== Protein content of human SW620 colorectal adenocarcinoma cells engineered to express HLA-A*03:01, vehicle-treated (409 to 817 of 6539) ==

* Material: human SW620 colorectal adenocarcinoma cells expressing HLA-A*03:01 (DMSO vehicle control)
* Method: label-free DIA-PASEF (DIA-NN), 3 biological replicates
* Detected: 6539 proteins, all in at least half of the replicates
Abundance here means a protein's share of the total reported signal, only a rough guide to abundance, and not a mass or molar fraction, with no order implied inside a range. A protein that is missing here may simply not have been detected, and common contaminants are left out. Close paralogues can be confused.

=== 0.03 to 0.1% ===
gene,accession,description
ABCF2,Q9UG63,ATP-binding cassette sub-family F member 2
ABRAXAS2,Q15018,BRISC complex subunit Abraxas 2
ACP1,P24666,Low molecular weight phosphotyrosine protein phosphatase
ACTR2,P61160,Actin-related protein 2
ADK,P55263,Adenosine kinase
AHSA1,O95433,Activator of 90 kDa heat shock protein ATPase homolog 1
ANKS1A,Q92625,Ankyrin repeat and SAM domain-containing protein 1A
ANXA11,P50995,Annexin A11
ANXA4,P09525,Annexin A4
APEH,P13798,Acylamino-acid-releasing enzyme
API5,Q9BZZ5,Apoptosis inhibitor 5
ARCN1,P48444,Coatomer subunit delta
ARL8A,Q96BM9,ADP-ribosylation factor-like protein 8A
ARPC4,P59998,Actin-related protein 2/3 complex subunit 4
ATE1,O95260,Arginyl-tRNA--protein transferase 1
ATP1A1,P05023,Sodium/potassium-transporting ATPase subunit alpha-1
ATP5F1C,P36542,"ATP synthase F(1) complex subunit gamma, mitochondrial"
ATP5PO,P48047,"ATP synthase peripheral stalk subunit OSCP, mitochondrial"
BTF3,P20290,Transcription factor BTF3
BUB3,O43684,Mitotic checkpoint protein BUB3
BZW2,Q9Y6E2,eIF5-mimic protein 1
CACYBP,Q9HB71,Calcyclin-binding protein
CAP1,Q01518,Adenylyl cyclase-associated protein 1
CAPRIN1,Q14444,Caprin-1
CAPZA1,P52907,F-actin-capping protein subunit alpha-1
CAPZB,P47756,F-actin-capping protein subunit beta
CBLL1,Q75N03,E3 ubiquitin-protein ligase Hakai
CD9,P21926,CD9 antigen
CDC42,P60953,Cell division control protein 42 homolog
CDC73,Q6P1J9,Parafibromin
CLTC,Q00610,Clathrin heavy chain 1
CNPY2,Q9Y2B0,Protein canopy homolog 2
COPA,P53621,Coatomer subunit alpha
CORO1B,Q9BR76,Coronin-1B
CORO1C,Q9ULV4,Coronin-1C
CPT1A,P50416,"Carnitine O-palmitoyltransferase 1, liver isoform"
CRAT,P43155,Carnitine O-acetyltransferase
CRMP1,Q14194,Dihydropyrimidinase-related protein 1
CTNNB1,P35222,Catenin beta-1
CTSC,P53634,Dipeptidyl peptidase 1
CYB5B,O43169,Cytochrome b5 type B
CYCS,P99999,Cytochrome c
DARS1,P14868,"Aspartate--tRNA ligase, cytoplasmic"
DDB1,Q16531,DNA damage-binding protein 1
DDX1,Q92499,ATP-dependent RNA helicase DDX1
DDX17,Q92841,Probable ATP-dependent RNA helicase DDX17
DDX6,P26196,Probable ATP-dependent RNA helicase DDX6
DEK,P35659,Protein DEK
DHX15,O43143,ATP-dependent RNA helicase DHX15
DHX29,Q7Z478,ATP-dependent RNA helicase DHX29
DHX30,Q7L2E3,ATP-dependent RNA helicase DHX30
DPYSL2,Q16555,Dihydropyrimidinase-related protein 2
DPYSL3,Q14195,Dihydropyrimidinase-related protein 3
DSTN,P60981,Destrin
DUT,P33316,"Deoxyuridine 5'-triphosphate nucleotidohydrolase, mitochondrial"
EBP,Q15125,"3-beta-hydroxysteroid-Delta(8),Delta(7)-isomerase"
EIF2S3,P41091,Eukaryotic translation initiation factor 2 subunit 3
EIF3A,Q14152,Eukaryotic translation initiation factor 3 subunit A
EIF3B,P55884,Eukaryotic translation initiation factor 3 subunit B
EIF3CL/EIF3C,B5ME19,Eukaryotic translation initiation factor 3 subunit C-like protein
EIF3D,O15371,Eukaryotic translation initiation factor 3 subunit D
EIF3J,O75822,Eukaryotic translation initiation factor 3 subunit J
ELAVL1,Q15717,ELAV-like protein 1
EPS8L3,Q8TE67,Epidermal growth factor receptor kinase substrate 8-like protein 3
ERH,P84090,Enhancer of rudimentary homolog
ETF1,P62495,Eukaryotic peptide chain release factor subunit 1
FAF1,Q9UNN5,FAS-associated factor 1
FASN,P49327,Fatty acid synthase
FBXL18,Q96ME1,F-box/LRR-repeat protein 18
FH,P07954,"Fumarate hydratase, mitochondrial"
FKBP11,Q9NYL4,Peptidyl-prolyl cis-trans isomerase FKBP11
FLNA,P21333,Filamin-A
FUBP1,Q96AE4,Far upstream element-binding protein 1
FXR2,P51116,RNA-binding protein FXR2
G3BP1,Q13283,Ras GTPase-activating protein-binding protein 1
GLRX3,O76003,Glutaredoxin-3
GLUD1,P00367,"Glutamate dehydrogenase 1, mitochondrial"
GSS,P48637,Glutathione synthetase
GSTO1,P78417,Glutathione S-transferase omega-1
H1-0,P07305,Histone H1.0
HADHB,P55084,"Trifunctional enzyme subunit beta, mitochondrial"
HDGF,P51858,Hepatoma-derived growth factor
HINT1,P49773,Adenosine 5'-monophosphoramidase HINT1
HMGB3,O15347,High mobility group protein B3
HMGN1,P05114,Non-histone chromosomal protein HMG-14
HSD17B12,Q53GQ0,Very-long-chain 3-oxoacyl-CoA reductase
IARS1,P41252,"Isoleucine--tRNA ligase, cytoplasmic"
IDH2,P48735,"Isocitrate dehydrogenase [NADP], mitochondrial"
IGF2BP1,Q9NZI8,Insulin-like growth factor 2 mRNA-binding protein 1
IMMT,Q16891,MICOS complex subunit MIC60
IMPDH2,P12268,Inosine-5'-monophosphate dehydrogenase 2
INTS1,Q8N201,Integrator complex subunit 1
IPO5,O00410,Importin-5
IPO7,O95373,Importin-7
ITPA,Q9BY32,Inosine triphosphate pyrophosphatase
KHSRP,Q92945,Far upstream element-binding protein 2
KPNB1,Q14974,Importin subunit beta-1
LAMP2,P13473,Lysosome-associated membrane glycoprotein 2
LMAN2,Q12907,Vesicular integral-membrane protein VIP36
LMNB1,P20700,Lamin-B1
LMNB2,Q03252,Lamin-B2
LRPPRC,P42704,"Leucine-rich PPR motif-containing protein, mitochondrial"
MAGOH,P61326,Protein mago nashi homolog
MAPRE1,Q15691,Microtubule-associated protein RP/EB family member 1
MAT2A,P31153,S-adenosylmethionine synthase isoform type-2
MCM3,P25205,DNA replication licensing factor MCM3
MCM5,P33992,DNA replication licensing factor MCM5
MCM7,P33993,DNA replication licensing factor MCM7
MCTS1,Q9ULC4,Malignant T-cell-amplified sequence 1
MICU2,Q8IYU8,"Calcium uptake protein 2, mitochondrial"
MTCH2,Q9Y6C9,Mitochondrial carrier homolog 2
MTHFD1,P11586,"C-1-tetrahydrofolate synthase, cytoplasmic"
NAP1L4,Q99733,Nucleosome assembly protein 1-like 4
NOP2,P46087,28S rRNA (cytosine(4447)-C(5))-methyltransferase
NOP58,Q9Y2X3,Nucleolar protein 58
NUDT21,O43809,Cleavage and polyadenylation specificity factor subunit 5
NUTF2,P61970,Nuclear transport factor 2
OAT,P04181,"Ornithine aminotransferase, mitochondrial"
PABPN1,Q86U42,Polyadenylate-binding protein 2
PAFAH1B3,Q15102,Platelet-activating factor acetylhydrolase IB subunit alpha1
PARN,O95453,Poly(A)-specific ribonuclease PARN
PCMT1,P22061,Protein-L-isoaspartate(D-aspartate) O-methyltransferase
PDHA1,P08559,"Pyruvate dehydrogenase E1 component subunit alpha, somatic form, mitochondrial"
PDIA6,Q15084,Protein disulfide-isomerase A6
PLEC,Q15149,Plectin
PNP,P00491,Purine nucleoside phosphorylase
PPID,Q08752,Peptidyl-prolyl cis-trans isomerase D
PPP1CA,P62136,Serine/threonine-protein phosphatase PP1-alpha catalytic subunit
PPP1CB,P62140,Serine/threonine-protein phosphatase PP1-beta catalytic subunit
PRMT5,O14744,Protein arginine N-methyltransferase 5
PRPF19,Q9UMS4,Pre-mRNA-processing factor 19
PRPS1,P60891,Ribose-phosphate pyrophosphokinase 1
PSMA1,P25786,Proteasome subunit alpha type-1
PSMA3,P25788,Proteasome subunit alpha type-3
PSMA6,P60900,Proteasome subunit alpha type-6
PSMB3,P49720,Proteasome subunit beta type-3
PSMB5,P28074,Proteasome subunit beta type-5
PSMB6,P28072,Proteasome subunit beta type-6
PSMB7,Q99436,Proteasome subunit beta type-7
PSMC1,P62191,26S proteasome regulatory subunit 4
PSMC5,P62195,26S proteasome regulatory subunit 8
PSMD11,O00231,26S proteasome non-ATPase regulatory subunit 11
PSME3,P61289,Proteasome activator complex subunit 3
PSPH,P78330,Phosphoserine phosphatase
PTMS,P20962,Parathymosin
PYCR1,P32322,"Pyrroline-5-carboxylate reductase 1, mitochondrial"
PYGL,P06737,"Glycogen phosphorylase, liver form"
RAB1A,P62820,Ras-related protein Rab-1A
RAC1,P63000,Ras-related C3 botulinum toxin substrate 1
RAD23B,P54727,UV excision repair protein RAD23 homolog B
RBM39,Q14498,RNA-binding protein 39
RBM8A,Q9Y5S9,RNA-binding protein 8A
RCC1,P18754,Regulator of chromosome condensation
RCC2,Q9P258,Protein RCC2
RHOA,P61586,Transforming protein RhoA
RPL36A,P83881,Large ribosomal subunit protein eL42
RPN1,P04843,Dolichyl-diphosphooligosaccharide--protein glycosyltransferase subunit 1
RPN2,P04844,Dolichyl-diphosphooligosaccharide--protein glycosyltransferase subunit 2
RSL1D1,O76021,Ribosomal L1 domain-containing protein 1
S100A4,P26447,Protein S100-A4
SARNP,P82979,SAP domain-containing ribonucleoprotein
SEPTIN7,Q16181,Septin-7
SERPINH1,P50454,Serpin H1
SF3B1,O75533,Splicing factor 3B subunit 1
SLC3A2,P08195,Amino acid transporter heavy chain SLC3A2
SLIRP,Q9GZT3,"SRA stem-loop-interacting RNA-binding protein, mitochondrial"
SMAP,O00193,Small acidic protein
SMARCC2,Q8TAQ2,SWI/SNF complex subunit SMARCC2
SNRNP200,O75643,U5 small nuclear ribonucleoprotein 200 kDa helicase
SNRNP70,P08621,U1 small nuclear ribonucleoprotein 70 kDa
SNRPA1,P09661,U2 small nuclear ribonucleoprotein A'
SNRPE,P62304,Small nuclear ribonucleoprotein E
SNU13,P55769,NHP2-like protein 1
SORD,Q00796,Sorbitol dehydrogenase
SRM,P19623,Spermidine synthase
SRSF9,Q13242,Serine/arginine-rich splicing factor 9
SSR1,P43307,Translocon-associated protein subunit alpha
SSRP1,Q08945,FACT complex subunit SSRP1
STRAP,Q9Y3F4,Serine-threonine kinase receptor-associated protein
SUGT1,Q9Y2Z0,Protein SGT1 homolog
SUPT16H,Q9Y5B9,FACT complex subunit SPT16
TCEA1,P23193,Transcription elongation factor A protein 1
TFAM,Q00059,"Transcription factor A, mitochondrial"
TMA7,Q9Y2S6,Translation machinery-associated protein 7
TMED10,P49755,Transmembrane emp24 domain-containing protein 10
TNPO1,Q92973,Transportin-1
TOMM34,Q15785,Mitochondrial import receptor subunit TOM34
TOMM40,O96008,Mitochondrial import receptor subunit TOM40 homolog
TPM3,P06753,Tropomyosin alpha-3 chain
TPT1,P13693,Translationally-controlled tumor protein
TRIM25,Q14258,E3 ubiquitin/ISG15 ligase TRIM25
TSPYL1,Q9H0U9,Testis-specific Y-encoded-like protein 1
U2AF1,Q01081,Splicing factor U2AF 35 kDa subunit
U2AF2,P26368,Splicing factor U2AF 65 kDa subunit
UBE2V1,Q13404,Ubiquitin-conjugating enzyme E2 variant 1
UBE2V2,Q15819,Ubiquitin-conjugating enzyme E2 variant 2
UBFD1,O14562,Ubiquitin domain-containing protein UBFD1
USP5,P45974,Ubiquitin carboxyl-terminal hydrolase 5
VAPB,O95292,Vesicle-associated membrane protein-associated protein B/C
VIL1,P09327,Villin-1

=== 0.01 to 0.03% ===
gene,accession,protein name
ABCE1,P61221,ATP-binding cassette sub-family E member 1
ACADVL,P49748,"Very long-chain specific acyl-CoA dehydrogenase, mitochondrial"
ACOT7,O00154,Cytosolic acyl coenzyme A thioester hydrolase
ACTL6A,O96019,Actin-like protein 6A
ACTR3,P61158,Actin-related protein 3
AHNAK,Q09666,Neuroblast differentiation-associated protein AHNAK
ALDH2,P05091,"Aldehyde dehydrogenase, mitochondrial"
ANXA7,P20073,Annexin A7
APRT,P07741,Adenine phosphoribosyltransferase
ARPC2,O15144,Actin-related protein 2/3 complex subunit 2
ARPC5,O15511,Actin-related protein 2/3 complex subunit 5
ATAD3B,Q5T9A4,ATPase family AAA domain-containing protein 3B
ATP2A2,P16615,Sarcoplasmic/endoplasmic reticulum calcium ATPase 2
ATP5MK,Q96IX5,"ATP synthase F(0) complex subunit k, mitochondrial"
CAD,P27708,Multifunctional protein CAD
CALM1/CALM2/CALM3,P0DP23,Calmodulin-1
CAND1,Q86VP6,Cullin-associated NEDD8-dissociated protein 1
CAT,P04040,Catalase
CBFB,Q13951,Core-binding factor subunit beta
CBX5,P45973,Chromobox protein homolog 5
CCNL1,Q9UK58,Cyclin-L1
CD63,P08962,CD63 antigen
CDK1,P06493,Cyclin-dependent kinase 1
CHD1L,Q86WJ1,Chromodomain-helicase-DNA-binding protein 1-like
CHORDC1,Q9UHD1,Cysteine and histidine-rich domain-containing protein 1
CIRBP,Q14011,Cold-inducible RNA-binding protein
CKB,P12277,Creatine kinase B-type
CNN3,Q15417,Calponin-3
COPB1,P53618,Coatomer subunit beta
COX6C,P09669,Cytochrome c oxidase subunit 6C
CPNE3,O75131,Copine-3
CPSF7,Q8N684,Cleavage and polyadenylation specificity factor subunit 7
CROCC,Q5TZA2,Rootletin
CTBP1,Q13363,C-terminal-binding protein 1
CTTN,Q14247,Src substrate cortactin
DCXR,Q7Z4W1,L-xylulose reductase
DDX19A,Q9NUU7,ATP-dependent RNA helicase DDX19A
DDX27,Q96GQ7,Probable ATP-dependent RNA helicase DDX27
DDX47,Q9H0S4,Probable ATP-dependent RNA helicase DDX47
DLAT,P10515,"Dihydrolipoyllysine-residue acetyltransferase component of pyruvate dehydrogenase complex, mitochondrial"
DLD,P09622,"Dihydrolipoyl dehydrogenase, mitochondrial"
DLST,P36957,"Dihydrolipoyllysine-residue succinyltransferase component of 2-oxoglutarate dehydrogenase complex, mitochondrial"
DSP,P15924,Desmoplakin
DYNC1H1,Q14204,Cytoplasmic dynein 1 heavy chain 1
ECHS1,P30084,"Enoyl-CoA hydratase, mitochondrial"
EIF2S2,P20042,Eukaryotic translation initiation factor 2 subunit 2
EIF3E,P60228,Eukaryotic translation initiation factor 3 subunit E
EIF3F,O00303,Eukaryotic translation initiation factor 3 subunit F
EIF3I,Q13347,Eukaryotic translation initiation factor 3 subunit I
EIF3K,Q9UBQ5,Eukaryotic translation initiation factor 3 subunit K
EIF3L,Q9Y262,Eukaryotic translation initiation factor 3 subunit L
EIF3M,Q7L2H7,Eukaryotic translation initiation factor 3 subunit M
EIF4G1,Q04637,Eukaryotic translation initiation factor 4 gamma 1
EPRS1,P07814,Bifunctional glutamate/proline--tRNA ligase
ESD,P10768,S-formylglutathione hydrolase
FARSA,Q9Y285,Phenylalanine--tRNA ligase alpha subunit
FARSB,Q9NSD9,Phenylalanine--tRNA ligase beta subunit
FUNDC2,Q9BWH2,FUN14 domain-containing protein 2
G6PD,P11413,Glucose-6-phosphate 1-dehydrogenase
GALNT7,Q86SF2,N-acetylgalactosaminyltransferase 7
GART,P22102,Trifunctional purine biosynthetic protein adenosine-3
GHITM,Q9H3K2,Growth hormone-inducible transmembrane protein
GLOD4,Q9HC38,Glyoxalase domain-containing protein 4
GMDS,O60547,"GDP-mannose 4,6 dehydratase"
GMPS,P49915,GMP synthase [glutamine-hydrolyzing]
GNAI2,P04899,Guanine nucleotide-binding protein G(i) subunit alpha-2
GSPT1,P15170,Eukaryotic peptide chain release factor GTP-binding subunit ERF3A
GSR,P00390,"Glutathione reductase, mitochondrial"
H1-10,Q92522,Histone H1.10
H1-3,P16402,Histone H1.3
HADHA,P40939,"Trifunctional enzyme subunit alpha, mitochondrial"
HAT1,O14929,Histone acetyltransferase type B catalytic subunit
HDAC1,Q13547,Histone deacetylase 1
HDLBP,Q00341,Vigilin
HLA-A,P04439,"HLA class I histocompatibility antigen, A alpha chain"
HNRNPUL2,Q1KMD3,Heterogeneous nuclear ribonucleoprotein U-like protein 2
HSP90AB4P,Q58FF6,Putative heat shock protein HSP 90-beta 4
HSPA14,Q0VDF9,Heat shock 70 kDa protein 14
HYOU1,Q9Y4L1,Hypoxia up-regulated protein 1
KIF5B,P33176,Kinesin-1 heavy chain
KPNA2,P52292,Importin subunit alpha-1
KRAS,P01116,GTPase KRas
LBR,Q14739,Delta(14)-sterol reductase LBR
LMO7,Q8WWI1,LIM domain only protein 7
LRBA,P50851,Lipopolysaccharide-responsive and beige-like anchor protein
LSM4,Q9Y4Z0,U6 snRNA-associated Sm-like protein LSm4
LTA4H,P09960,Leukotriene A-4 hydrolase
LUC7L2,Q9Y383,Putative RNA-binding protein Luc7-like 2
LYAR,Q9NX58,Cell growth-regulating nucleolar protein
MACROD1,Q9BQ69,ADP-ribose glycohydrolase MACROD1
MANF,P55145,Mesencephalic astrocyte-derived neurotrophic factor
MARCKSL1,P49006,MARCKS-related protein
MAT2B,Q9NZL9,Methionine adenosyltransferase 2 subunit beta
MCCC2,Q9HCC0,"Methylcrotonoyl-CoA carboxylase beta chain, mitochondrial"
MCM4,P33991,DNA replication licensing factor MCM4
MSH6,P52701,DNA mismatch repair protein Msh6
MTA2,O94776,Metastasis-associated protein MTA2
MYL6,P60660,Myosin light polypeptide 6
MYL6B,P14649,Myosin light chain 6B
NASP,P49321,Nuclear autoantigenic sperm protein
NAT10,Q9H0A0,RNA cytidine acetyltransferase
NDUFA13,Q9P0J0,NADH dehydrogenase [ubiquinone] 1 alpha subcomplex subunit 13
NDUFA4,O00483,Cytochrome c oxidase subunit NDUFA4
NDUFB10,O96000,NADH dehydrogenase [ubiquinone] 1 beta subcomplex subunit 10
NDUFV2,P19404,"NADH dehydrogenase [ubiquinone] flavoprotein 2, mitochondrial"
NIP7,Q9Y221,60S ribosome subunit biogenesis protein NIP7 homolog
NIPBL,Q6KC79,Nipped-B-like protein
NIPSNAP2,O75323,Protein NipSnap homolog 2
NNT,Q13423,"NAD(P) transhydrogenase, mitochondrial"
NOLC1,Q14978,Nucleolar and coiled-body phosphoprotein 1
NOP56,O00567,Nucleolar protein 56
NPEPPS,P55786,Puromycin-sensitive aminopeptidase
NSUN2,Q08J23,RNA cytosine C(5)-methyltransferase NSUN2
OSBPL8,Q9BZF1,Oxysterol-binding protein-related protein 8
OTUB1,Q96FW1,Ubiquitin thioesterase OTUB1
PAK2,Q13177,Serine/threonine-protein kinase PAK 2
PDAP1,Q13442,28 kDa heat- and acid-stable phosphoprotein
PDCD6,O75340,Programmed cell death protein 6
PFKP,Q01813,"ATP-dependent 6-phosphofructokinase, platelet type"
PLS3,P13797,Plastin-3
POLR1C,O15160,DNA-directed RNA polymerases I and III subunit RPAC1
PPAT,Q06203,Amidophosphoribosyltransferase
PPIF,P30405,"Peptidyl-prolyl cis-trans isomerase F, mitochondrial"
PPM1G,O15355,Protein phosphatase 1G
PPP2CB,P62714,Serine/threonine-protein phosphatase 2A catalytic subunit beta isoform
PPP2R1A,P30153,Serine/threonine-protein phosphatase 2A 65 kDa regulatory subunit A alpha isoform
PRDX4,Q13162,Peroxiredoxin-4
PRKDC,P78527,DNA-dependent protein kinase catalytic subunit
PRPF4,O43172,U4/U6 small nuclear ribonucleoprotein Prp4
PRPF8,Q6P2Q9,Pre-mRNA-processing-splicing factor 8
PRPS2,P11908,Ribose-phosphate pyrophosphokinase 2
PSMA2,P25787,Proteasome subunit alpha type-2
PSMA5,P28066,Proteasome subunit alpha type-5
PSMB1,P20618,Proteasome subunit beta type-1
PSMB2,P49721,Proteasome subunit beta type-2
PSMB4,P28070,Proteasome subunit beta type-4
PSMC2,P35998,26S proteasome regulatory subunit 7
PSMC4,P43686,26S proteasome regulatory subunit 6B
PSMC6,P62333,26S proteasome regulatory subunit 10B
PSMD13,Q9UNM6,26S proteasome non-ATPase regulatory subunit 13
PSMD14,O00487,26S proteasome non-ATPase regulatory subunit 14
PSMD2,Q13200,26S proteasome non-ATPase regulatory subunit 2
PSMD3,O43242,26S proteasome non-ATPase regulatory subunit 3
PSMD6,Q15008,26S proteasome non-ATPase regulatory subunit 6
PSMD7,P51665,26S proteasome non-ATPase regulatory subunit 7
PSMD8,P48556,26S proteasome non-ATPase regulatory subunit 8
PSME1,Q06323,Proteasome activator complex subunit 1
PYGB,P11216,"Glycogen phosphorylase, brain form"
RANGAP1,P46060,Ran GTPase-activating protein 1
RAP1A,P62834,Ras-related protein Rap-1A
RBM14,Q96PK6,RNA-binding protein 14
RBM34,P42696,RNA-binding protein 34
RCN1,Q15293,Reticulocalbin-1
RECQL,P46063,ATP-dependent DNA helicase Q1
RECQL5,O94762,ATP-dependent DNA helicase Q5
RNF20,Q5VTR2,E3 ubiquitin-protein ligase BRE1A
RPL32,P62910,Large ribosomal subunit protein eL32
RPS15,P62841,Small ribosomal subunit protein uS19
RPS6KA3,P51812,Ribosomal protein S6 kinase alpha-3
RTN4,Q9NQC3,Reticulon-4
SAE1,Q9UBE0,SUMO-activating enzyme subunit 1
SARS1,P49591,"Serine--tRNA ligase, cytoplasmic"
SBDS,Q9Y3A5,Ribosome maturation protein SBDS
SEC61B,P60468,Protein transport protein Sec61 subunit beta
SEPTIN9,Q9UHD8,Septin-9
SERPINB1,P30740,Leukocyte elastase inhibitor
SF1,Q15637,Splicing factor 1
SF3A1,Q15459,Splicing factor 3A subunit 1
SF3B6,Q9Y3B4,Splicing factor 3B subunit 6
SH3BGRL3,Q9H299,SH3 domain-binding glutamic acid-rich-like protein 3
SLC16A3,O15427,Monocarboxylate transporter 4
SLC4A1AP,Q9BWU0,Kanadaptin
SMC3,Q9UQE7,Structural maintenance of chromosomes protein 3
SMS,P52788,Spermine synthase
SNRPB2,P08579,U2 small nuclear ribonucleoprotein B''
SOD2,P04179,"Superoxide dismutase [Mn], mitochondrial"
SON,P18583,Protein SON
SPCS3,P61009,Signal peptidase complex subunit 3
SPTAN1,Q13813,"Spectrin alpha chain, non-erythrocytic 1"
SPTBN1,Q01082,"Spectrin beta chain, non-erythrocytic 1"
SRP68,Q9UHB9,Signal recognition particle subunit SRP68
SRP9,P49458,Signal recognition particle 9 kDa protein
SRRM2,Q9UQ35,Serine/arginine repetitive matrix protein 2
SRSF10,O75494,Serine/arginine-rich splicing factor 10
STAG2,Q8N3U4,Cohesin subunit SA-2
STK24,Q9Y6E0,Serine/threonine-protein kinase 24
TARDBP,Q13148,TAR DNA-binding protein 43
TAX1BP3,O14907,Tax1-binding protein 3
TECR,Q9NZ01,Very-long-chain enoyl-CoA reductase
TFRC,P02786,Transferrin receptor protein 1
TKFC,Q3LXA3,Triokinase/FMN cyclase
TMEM109,Q9BVC6,Voltage-gated monoatomic cation channel TMEM109
TMEM33,P57088,Transmembrane protein 33
TMX1,Q9H3N1,Thioredoxin-related transmembrane protein 1
TOP2A,P11388,DNA topoisomerase 2-alpha
TPD52L2,O43399,Tumor protein D54
TXNDC5,Q8NBS9,Thioredoxin domain-containing protein 5
UBA2,Q9UBT2,SUMO-activating enzyme subunit 2
UBE2D1,P51668,Ubiquitin-conjugating enzyme E2 D1
UBE2L3,P68036,Ubiquitin-conjugating enzyme E2 L3
UGGT1,Q9NYU2,UDP-glucose:glycoprotein glucosyltransferase 1
VPS35,Q96QK1,Vacuolar protein sorting-associated protein 35
VPS4A,Q9UN37,Vacuolar protein sorting-associated protein 4A
WARS1,P23381,"Tryptophan--tRNA ligase, cytoplasmic"
WDR1,O75083,WD repeat-containing protein 1
XPO1,O14980,Exportin-1
YARS1,P54577,"Tyrosine--tRNA ligase, cytoplasmic"
ZNF207,O43670,BUB3-interacting and GLEBS motif-containing protein ZNF207
ZYX,Q15942,Zyxin